**Ctsb (Cathepsin B), Mus musculus [P10605] (entries 1 to 217 of 652)**

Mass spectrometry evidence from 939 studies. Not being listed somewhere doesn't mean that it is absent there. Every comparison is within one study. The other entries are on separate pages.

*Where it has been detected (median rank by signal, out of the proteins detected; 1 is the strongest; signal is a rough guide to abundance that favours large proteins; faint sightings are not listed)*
• macrophages [no. 6 of 5500 (2 studies, 5 to 7)]
• splenic red pulp macrophages [no. 18 of 6400 (1 study)]
• cultured microglia [no. 25 of 7000 (1 study)]
• bone marrow-derived macrophages [no. 23 of 3600 (13 studies, middle half 17 to 34)]
• gonadal white adipocytes [no. 34 of 7600 (1 study)]
• bone marrow-derived macrophages (Mus musculus with Mycobacterium avium) [no. 26 of 2100 (1 study)]
• Hoxb8-derived macrophages [no. 50 of 5100 (2 studies, 47 to 52)]
• preosteoclasts [no. 56 of 5600 (1 study)]
• spinal cord macrophages [no. 74 of 8400 (1 study)]
• IMG microglial cells [no. 84 of 7700 (2 studies, 69 to 99)]
• bone marrow-derived dendritic cells (Mus musculus with Murine coronavirus) [no. 49 of 2600 (1 study)]
• microglia [no. 82 of 5600 (10 studies, middle half 63 to 260)]
• pancreatic ductal adenocarcinoma xenograft (Homo sapiens with Mus musculus) [no. 58 of 2800 (1 study)]
• bone marrow-derived dendritic cells [no. 63 of 2900 (2 studies, 33 to 93)]
• immortalized bone marrow-derived macrophages [no. 78 of 4400 (5 studies, 42 to 380)]
• gonadal adipose tissue [no. 110 of 6400 (1 study)]
• dorsal root ganglion macrophages [no. 62 of 1900 (1 study)]
• amniotic fluid [no. 35 of 530 (1 study)]
• subcutaneous white adipose tissue [no. 120 of 6100 (3 studies, 110 to 530)]
• calvarial osteoblasts [no. 110 of 4800 (1 study)]
• lineage-negative bone marrow cells [no. 110 of 4000 (1 study)]
• seminal vesicle fluid [no. 40 of 530 (2 studies, 34 to 47)]
• bone marrow inflammatory monocytes [no. 150 of 6700 (1 study)]
• osteoclasts [no. 100 of 3400 (1 study)]
• forearm bone [no. 140 of 6400 (1 study)]
• cortico-hippocampal neurons [no. 120 of 3800 (1 study)]
• adipose tissue [no. 160 of 6500 (1 study)]
• renal proximal tubule cells [no. 88 of 2000 (1 study)]
• pelvis [no. 160 of 6100 (1 study)]
• peritoneal macrophages [no. 180 of 6800 (1 study)]
• femur [no. 130 of 3700 (2 studies, 120 to 150)]
• alveolar macrophages [no. 140 of 4000 (1 study)]
• cerebrospinal fluid [no. 68 of 900 (8 studies, middle half 54 to 87)]
• reprogrammed hepatocytes [no. 140 of 3800 (1 study)]
• epididymal white adipose tissue [no. 170 of 4800 (5 studies, 54 to 420)]
• brain interstitial fluid [no. 62 of 510 (1 study)]
• small intestine [no. 210 of 6000 (2 studies, 170 to 250)]
• pericytes [no. 200 of 5000 (1 study)]
• subcutaneous adipose tissue [no. 230 of 6200 (2 studies, 220 to 230)]
• forebrain excitatory neurons [no. 200 of 4700 (1 study)]
• J774A.1 cells [no. 170 of 3200 (2 studies, 130 to 210)]
• intestinal epithelial cells [no. 260 of 7300 (1 study)]
• dorsal root ganglion [no. 280 of 7900 (3 studies, 160 to 410)]
• calvaria [no. 220 of 4600 (1 study)]
• RAW264.7 cells [no. 210 of 3800 (6 studies, 11 to 380)]
• brown adipose tissue [no. 210 of 3800 (12 studies, middle half 140 to 290)]
• hepatoma cells [no. 320 of 8600 (1 study)]
• visceral adipose tissue [no. 270 of 6300 (2 studies, 150 to 400)]
• 3T3-L1 adipocytes [no. 190 of 3000 (1 study)]
• pancreatic beta cells [no. 180 of 2700 (2 studies, 110 to 250)]
• BV-2 cells [no. 270 of 6000 (5 studies, 210 to 700)]
• ovary [no. 300 of 6900 (2 studies, 280 to 320)]
• spleen [no. 280 of 6100 (13 studies, middle half 88 to 350)]
• cortical cultures [no. 240 of 4200 (1 study)]
• orthotopic ovarian tumor [no. 110 of 930 (1 study)]
• liver endothelial cells [no. 240 of 4100 (1 study)]
• N9 microglia [no. 300 of 6300 (1 study)]
• hippocampal slice culture [no. 160 of 1800 (1 study)]
• urine [no. 95 of 600 (6 studies, 75 to 120)]
• cultured hippocampal neurons [no. 260 of 4400 (1 study)]
• C2C12 cells [no. 310 of 6100 (2 studies, 300 to 310)]
• bone marrow [no. 210 of 2600 (5 studies, 96 to 280)]
• large intestine [no. 340 of 7300 (1 study)]
• monocytic MDSCs [no. 170 of 1900 (1 study)]
• tenocytes [no. 320 of 6200 (1 study)]
• skin fibroblasts [no. 300 of 5400 (1 study)]
• peritoneal exudate cells [no. 290 of 4700 (1 study)]
• GT1-7 cells [no. 260 of 3700 (1 study)]
• podocytes [no. 320 of 5500 (2 studies, 100 to 530)]
• C2C12 myotubes [no. 260 of 3700 (4 studies, 150 to 460)]
• gonadal white adipose tissue [no. 140 of 1000 (1 study)]
• Y1 cells [no. 260 of 3400 (1 study)]
• pancreatic islets [no. 340 of 5500 (7 studies, 190 to 780)]
• aortic arch [no. 190 of 1700 (1 study)]
• bronchoalveolar lavage fluid [no. 150 of 1100 (3 studies, 110 to 260)]
• brain endothelial cells [no. 310 of 4300 (5 studies, 210 to 840)]
• primary myoblasts [no. 350 of 5000 (2 studies, 310 to 380)]
• cortical astrocytes [no. 300 of 3900 (2 studies, 120 to 480)]
• cortical cultures (Mus musculus with Human alphaherpesvirus 1) [no. 310 of 4100 (1 study)]
• liver sinusoidal endothelial cells [no. 400 of 6500 (1 study)]
• hepatocytes [no. 310 of 3900 (5 studies, 88 to 1400)]
• tear fluid [no. 180 of 1300 (2 studies, 100 to 250)]
• pulmonary artery smooth muscle cells [no. 230 of 2200 (1 study)]
• lung fibroblasts [no. 420 of 7100 (1 study)]
• ascites [no. 190 of 1500 (2 studies, 100 to 280)]
• seminal vesicle [no. 120 of 560 (1 study)]
• RAW264.7 cells (Mus musculus with Streptococcus suis) [no. 270 of 2800 (1 study)]
• pancreatic cancer organoids [no. 360 of 5100 (1 study)]
• astrocytes [no. 420 of 6800 (2 studies, 66 to 780)]
• small cell lung cancer cells [no. 400 of 5700 (1 study)]
• synovial fluid [no. 230 of 2000 (1 study)]
• suprachiasmatic nucleus [no. 210 of 1500 (1 study)]
• bEnd.3 cells [no. 410 of 5300 (2 studies, 300 to 530)]
• primary neurons [no. 410 of 5000 (2 studies, 200 to 630)]
• liver-recruited macrophages [no. 400 of 4600 (1 study)]
• BMA3.1A7 cells [no. 440 of 5500 (1 study)]
• lymph node fibroblastic reticular cells [no. 320 of 2800 (1 study)]
• thoracic aorta [no. 540 of 7900 (1 study)]
• kidney cortex [no. 250 of 1700 (1 study)]
• fetal liver HSPCs [no. 380 of 3800 (1 study)]
• embryonic fibroblasts [no. 430 of 4800 (26 studies, middle half 310 to 800)]
• stomach [no. 550 of 7700 (3 studies, 260 to 560)]
• skin [no. 320 of 2600 (4 studies, 180 to 660)]
• intestine [no. 490 of 6000 (4 studies, 92 to 1100)]
• neuroblastoma tumor [no. 580 of 8200 (2 studies, 330 to 820)]
• saliva [no. 340 of 2700 (1 study)]
• bone marrow monocytes [no. 420 of 4100 (1 study)]
• AML cells [no. 510 of 5600 (1 study)]
• Renca cells [no. 210 of 920 (1 study)]
• immortalized macrophages [no. 400 of 3400 (2 studies, 83 to 730)]
• blood serum [no. 160 of 520 (5 studies, 110 to 190)]
• cochlea [no. 250 of 1300 (1 study)]
• liver [no. 470 of 4500 (97 studies, middle half 330 to 720)]
• pancreatic cancer cells [no. 590 of 7100 (1 study)]
• primary hepatocytes [no. 490 of 4900 (2 studies, 150 to 840)]
• kidney (Mus musculus with Mouse kidney parvovirus) [no. 320 of 2100 (1 study)]
• TtT/GF cells [no. 310 of 2000 (1 study)]
• cortex [no. 360 of 2500 (5 studies, 280 to 670)]
• cecum [no. 460 of 4200 (1 study)]
• MIN6 cells [no. 540 of 5600 (2 studies, 280 to 800)]
• kidney [no. 490 of 4600 (29 studies, middle half 430 to 680)]
• cortical neurons (Mus musculus with West Nile virus) [no. 510 of 4800 (1 study)]
• sublingual gland [no. 460 of 3900 (1 study)]
• glomeruli [no. 760 of 9700 (1 study)]
• lung neutrophils [no. 490 of 4000 (2 studies, 450 to 530)]
• bone marrow neutrophils [no. 480 of 3700 (4 studies, 200 to 620)]
• efferent mesenteric lymph [no. 150 of 350 (1 study)]
• granulosa cells [no. 450 of 3200 (1 study)]
• small intestine epithelium [no. 520 of 4200 (2 studies, 240 to 800)]
• mammary xenograft tumor (Homo sapiens with Mus musculus) [no. 720 of 8100 (1 study)]
• lung adenocarcinoma cells [no. 600 of 5500 (1 study)]
• iKras PDAC cells [no. 590 of 5100 (1 study)]
• mast cells [no. 670 of 6600 (1 study)]
• intestinal organoids [no. 560 of 4600 (3 studies, 480 to 820)]
• EpH4 cells [no. 360 of 1800 (1 study)]
• middle cerebral artery [no. 280 of 1100 (1 study)]
• cancer-associated fibroblasts [no. 630 of 5500 (1 study)]
• sciatic nerve [no. 630 of 5500 (6 studies, 350 to 1800)]
• jejunum [no. 580 of 4500 (4 studies, 380 to 910)]
• afferent mesenteric lymph [no. 160 of 330 (1 study)]
• rectus femoris muscle [no. 450 of 2700 (1 study)]
• medial prefrontal cortex [no. 430 of 2400 (1 study)]
• circle of Willis [no. 560 of 4000 (1 study)]
• blood plasma [no. 190 of 450 (18 studies, middle half 160 to 200)]
• cortical GFP-negative cells [no. 570 of 3900 (2 studies, 270 to 870)]
• corpus callosum [no. 650 of 5100 (2 studies, 560 to 750)]
• kidney medullary cells [no. 590 of 4200 (1 study)]
• cardiac outflow tract [no. 730 of 6200 (1 study)]
• fibroblasts [no. 750 of 6400 (2 studies, 710 to 780)]
• J774A.1 cells (Mus musculus with Mycobacterium smegmatis) [no. 200 of 430 (1 study)]
• thymus [no. 840 of 7800 (3 studies, 570 to 1100)]
• MEF cells [no. 690 of 5100 (1 study)]
• aorta [no. 510 of 2800 (6 studies, 290 to 1900)]
• extensor digitorum longus muscle [no. 580 of 3400 (2 studies, 410 to 740)]
• paw skin [no. 820 of 6900 (2 studies, 520 to 1100)]
• hematopoietic stem cells [no. 710 of 5100 (2 studies, 340 to 1100)]
• blood plasma (Mus musculus with Candida albicans) [no. 220 of 450 (1 study)]
• cortical neurons [no. 750 of 5200 (8 studies, middle half 640 to 1000)]
• gastric epithelial cells [no. 690 of 4400 (1 study)]
• back skin [no. 630 of 3600 (1 study)]
• Paneth cells (Mus musculus with Salmonella enterica) [no. 720 of 4600 (1 study)]
• diaphragm [no. 830 of 6100 (1 study)]
• right ventricle [no. 740 of 4800 (4 studies, 660 to 2200)]
• nucleus pulposus [no. 700 of 4300 (1 study)]
• blood myeloid cells [no. 840 of 6000 (1 study)]
• lung tumor [no. 770 of 5000 (2 studies, 560 to 980)]
• pancreatic epithelial cells [no. 810 of 5400 (1 study)]
• brainstem [no. 770 of 5000 (2 studies, 660 to 890)]
• striatum [no. 760 of 4700 (9 studies, middle half 620 to 1600)]
• left ventricle [no. 770 of 4800 (5 studies, 440 to 2000)]
• cerebral cortex [no. 740 of 4400 (16 studies, middle half 570 to 1100)]
• prostate [no. 620 of 3100 (2 studies, 400 to 840)]
• C2C12 myoblasts [no. 460 of 1700 (1 study)]
• hypothalamus [no. 700 of 3900 (9 studies, middle half 560 to 910)]
• heart [no. 680 of 3600 (33 studies, middle half 480 to 880)]
• tibialis anterior muscle [no. 500 of 1900 (4 studies, 300 to 780)]
• Paneth cells [no. 770 of 4600 (1 study)]
• quadriceps muscle [no. 640 of 3100 (3 studies, 490 to 960)]
• forepaw [no. 680 of 3500 (1 study)]
• lung [no. 830 of 5000 (21 studies, middle half 610 to 1100)]
• muscle stem cells [no. 920 of 5900 (2 studies, 620 to 1200)]
• cortical thymic epithelial cells [no. 650 of 2900 (1 study)]
• NIH-3T3 cells [no. 790 of 4300 (9 studies, middle half 600 to 1300)]
• LLC cells [no. 900 of 5500 (1 study)]
• mammary tumor cells [no. 650 of 2800 (2 studies, 560 to 730)]
• hippocampal CA pyramidal cell layer [no. 760 of 3800 (1 study)]
• motor cortex [no. 560 of 2100 (1 study)]
• skeletal muscle [no. 680 of 3000 (16 studies, middle half 530 to 1000)]
• brain [no. 830 of 4400 (45 studies, middle half 670 to 1500)]
• colon [no. 730 of 3400 (11 studies, middle half 640 to 1000)]
• hippocampus [no. 800 of 4100 (44 studies, middle half 560 to 980)]
• feces (microbial community with Mus musculus) [no. 340 of 750 (1 study)]
• submandibular gland [no. 780 of 3900 (1 study)]
• NCU10K cells [no. 760 of 3600 (1 study)]
• colon epithelial cells [no. 870 of 4700 (5 studies, 520 to 950)]
• back skin dermis [no. 550 of 1900 (1 study)]
• mIMCD-3 cells [no. 910 of 5100 (2 studies, 680 to 1100)]
• flexor digitorum brevis muscle [no. 520 of 1700 (1 study)]
• muscle [no. 760 of 3500 (1 study)]
• soleus muscle [no. 850 of 4200 (7 studies, 340 to 1700)]
• T cells [no. 940 of 5100 (4 studies, 770 to 1600)]
• AML12 cells [no. 840 of 4100 (3 studies, 360 to 960)]
• CD4+ T cells [no. 1100 of 6600 (8 studies, middle half 740 to 1300)]
• testis [no. 970 of 5200 (9 studies, middle half 700 to 1100)]
• Hoxb8-derived neutrophils [no. 850 of 3900 (1 study)]
• leukemia stem cells [no. 1100 of 6100 (2 studies, 690 to 1400)]
• Ba/F3 cells [no. 980 of 4900 (3 studies, 970 to 1600)]
• left atrium [no. 1000 of 5300 (2 studies, 700 to 1300)]
• mesangial cells [no. 840 of 3500 (1 study)]
• heart left ventricle [no. 770 of 2900 (7 studies, 580 to 2200)]
• reticulocytes [no. 650 of 2000 (1 study)]
• cerebellum [no. 850 of 3400 (11 studies, middle half 620 to 1200)]
• thalamus [no. 1000 of 5200 (2 studies, 790 to 1300)]
• retinal progenitor cells [no. 1000 of 4700 (1 study)]
• neural retina [no. 1200 of 6200 (2 studies, 890 to 1500)]
• glomerular endothelial cells [no. 940 of 4000 (1 study)]
• prefrontal cortex [no. 1100 of 5600 (4 studies, 700 to 2200)]